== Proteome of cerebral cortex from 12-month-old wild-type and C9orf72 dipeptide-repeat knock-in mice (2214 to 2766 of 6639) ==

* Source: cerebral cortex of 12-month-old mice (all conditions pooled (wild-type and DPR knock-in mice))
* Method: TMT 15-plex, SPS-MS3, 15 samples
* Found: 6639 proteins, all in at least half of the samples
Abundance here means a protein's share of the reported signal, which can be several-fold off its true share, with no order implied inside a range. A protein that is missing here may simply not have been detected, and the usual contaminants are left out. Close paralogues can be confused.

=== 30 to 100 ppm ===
Abcf2; Abhd10; Abi2; Abraxas2; Acad8; Acads; Acbd6; Acp1; Acsf3; Acss1; Actl6b; Adar; Adcy1; Adgrb3; Adissp; Ado; Afg1l; Agfg2; Agpat4; Ahcyl2; Aifm3; Aimp2; Aip; Akap10; Akr1e2.
Akt1s1; Akt3; Ankrd28; Anp32e; Anpep; Ap3s1; Apc; Apeh; Aplp2; Apoa4; Apool; Appl2; Aprt; Arih1; Arl15; Arl6; Arpc1b; Arpp19; Arsb; Arvcf; As3mt; Aspa; Aspscr1; Atg3; Atg5.
Atl3; Atox1; Atp2c1; Atp5f1d; Atp6ap2; Atp6v1g1; Atrx; Avl9; Bcam; Bckdha; Bclaf1; Bles03; Bltp1; Blvrb; Bmpr2; Bri3bp; Brinp1; Brinp2; Brox; Btbd17; Bub3; C1qa; C1qb; C2cd5; Ca1.
Cacnb3; Cad; Calcoco1; Calu; Capn1; Capns1; Capza1; Carm1; Carmil2; Ccar1; Ccdc127; Ccdc47; Ccdc6; Ccdc92; Ccdc93; Ccny; Cdc42ep4; Cdc5l; Cdipt; Cdk16; Celf1; Cert1; Ces1c; Cherp; Chmp3.
Chmp6; Chp1; Clint1; Clmn; Clpb; Clptm1; Cmbl; Cmtr1; Cnpy2; Cnr1; Coa3; Coa7; Comt; Comtd1; Cope; Copg2; Cops7a; Coq3; Cox6c; Cox7a2; Cpd; Cplx3; Cpox; Cpsf7; Cr1l.
Crbn; Creld1; Cryl1; Ctps1; Ctsf; Cul4a; Cyb5b; Czib; Daam1; Dbt; Dcun1d1; Ddhd2; Dek; Dgkd; Dgkg; Dhodh; Diaph2; Dis3l2; Dmwd; Dnajb11; Dnajb2; Dnajb4; Dnajc8; Dock1; Dock10.
Dock7; Dpp9; Dyrk1a; Dzank1; Dzip3; Edil3; Efl1; Efr3a; Ehbp1; Eif3j1/Eif3j2; Eif6; Eipr1; Elfn2; Elp2; Emd; Eml4; Ephb3; Esyt1; Evl; F8a1; Faf2; Fam114a2; Fam162a; Fam171a2; Fam171b.
Fam234b; Fam98b; Fbl; Fcsk; Fkbp2; Fmnl2; Fmr1; Fnbp1; Fnbp1l; Fundc2; Fxr2; G3bp1; Gabarapl2; Gatd1; Gbe1; Gcat; Gcc2; Gcdh; Gga3; Gipc1; Gmfb; Gmpr; Gng5; Gng7; Gnpda2.
Golga4; Gopc; Gprin3; Gpt; Grm7; Grn; Gstm7; Gsto1; Gucy1a1; Guk1; H2bc18; Hadh; Hdac11; Hdac6; Hdgfl2; Hdhd3; Hebp1; Hectd1; Hecw1; Herc4; Hid1; Hint3; Hnmt; Homer2; Hpx.
Hsd17b10; Hsd17b11; Hsd17b8; Hsdl2; Hspb1; Htra2; Igsf21; Ildr2; Ilk; Inpp5f; Inpp5j; Ipcef1; Ipo4; Iqgap1; Isoc2a; Isyna1; Jam3; Jph3; Katnb1; Kcnb1; Kcnc1; Kcnq2; Kgd4; Kiaa1671; Kifbp.
Klhl22; Kng1; Ksr1; L2hgdh; Lamc1; Lancl1; Lars2; Lbr; Letmd1; Limch1; Lims1; Lin7b; Lman1; Lmbrd2; Lmtk2; Lmtk3; Lnpep; Lrp1b; Lrrc40; Lsm12; Lsm2; Luc7l2; Luc7l3; Lypla1; Lyrm4.
Lysmd2; Lyst; Lzts3; Macrod2; Maged1; Map2k6; Map2k7; Map3k5; Map4k3; Map7; Map9; Mapre1; Marchf5; Mast3; Mboat7; Mcat; Mesd; Metap1; Mettl26; Mia3; Mlc1; Mlf2; Mob4; Mogs; Mpc1.
Mpc2; Mrps15; Mrtfb; mt-Nd2; Mtmr12; Mtmr2; Mtmr9; Mtnd5; Mtus2; Mtx1; Mvb12b; Myo9b; Naa25; Naa35; Nav1; Ncln; Ncoa5; Ndufaf4; Necab2; Neo1; Nfu1; Nherf2; Nolc1; Nova1; Nqo1.
Nrbp2; Nt5c; Nup133; Nup155; Nup210; Opa3; Osbpl10; Osbpl2; P33monox; Padi2; Pafah1b3; Paip1; Pam; Parp1; Pcyox1l; Pcyt1a; Pdap1; Pdcd10; Pde10a; Pdlim1; Pdlim5; Pdxdc1; Pepd; Pex19; Pgs1.
Pik3c3; Pikfyve; Pitpnb; Pitpnm3; Plxna2; Plxnb2; Plxnd1; Pmm1; Pmpcb; Pnn; Pnpla8; Polr2a; Pon2; Ppip5k1; Ppm1b; Ppm1g; Ppp1r12b; Ppp1r12c; Ppp1r1a; Ppp6r3; Ppt1; Prdx4; Preb; Prickle2; Prkaa2.
Prkaca; Prmt8; Prpsap1; Prune1; Prune2; Psmb2; Psmd14; Psmd9; Ptbp2; Ptgr3; Ptpmt1; Purg; Pycr3; Qki; Rab11fip2; Rab12; Rab24; Rabgap1l; Rabgef1; Rabl6; Rae1; Ralyl; Ranbp9; Rap1a; Rap2a.
Rb1cc1; Rbm17; Rbm8a; Rbp1; Rbsn; Reep1; Reps1; Rgs6; Rheb; Rin1; RO60; Rock1; Rpl14; Rpl21; Rpl22; Rpl26; Rpl27a; Rpl31; Rpl35a; Rras2; Rundc3a; Sarm1; Sarnp; Sart1; Sart3.
Scamp3; Scfd1; Scg3; Scn2b; Scrn3; Sdf2; Sdhc; Sdr39u1; Sec16a; Sel1l; Selenow; Serpini1; Setd3; Sez6l2; Sgsm1; Sh2d5; Skic8; Slc12a6; Slc1a4; Slc25a20; Slc25a25; Slc25a51; Slc39a10; Slc44a2; Slc7a14.
Slc7a8; Slirp; Sltm; Smap1; Smap2; Smarca5; Smc1a; Smpd3; Smu1; Snap29; Snrnp70; Snrpa1; Snrpb2; Snrpd2; Snx3; Snx30; Son; Sorcs2; Spart; Spg7; Sphkap; Spire1; Spon1; Srsf4; Srsf5.
Ssr1; Ssr4; Ssrp1; Stim1; Stk32c; Stmn3; Strbp; Stt3b; Stx16; Supt5h; Supv3l1; Syne2; Tacc1; Tagln2; Taok2; Tars3; Tbc1d15; Tbcd; Tbce; Tcof1; Tenm2; Tex2; Tgm2; Tial1; Tiam1.
Timm50; Tkfc; Tm9sf2; Tmed2; Tmem33; Tmem9b; Tmx3; Tomm40l; Top1; Tpm4; Traf3; Trappc11; Trappc14; Trappc6b; Trpv2; Ttc19; Tubgcp2; Txndc5; U2af2; U2surp; Uap1l1; Uba5; Ube2d3/Ube2d2; Ube2f/Ube2fb; Ube2z.
Ubl4a; Ubr1; Uchl5; Ufl1; Usp4; Usp46; Usp47; Usp8; Vamp7; Vbp1; Vps35l; Vps39; Vps4a; Vta1; Vti1b; Washc4; Wdr11; Wdr26; Wdr44; Wdr54; Wwp1; Xpo5; Yars2; Ythdf3; Zdhhc5.
Znf638; Znfx1; Zwint.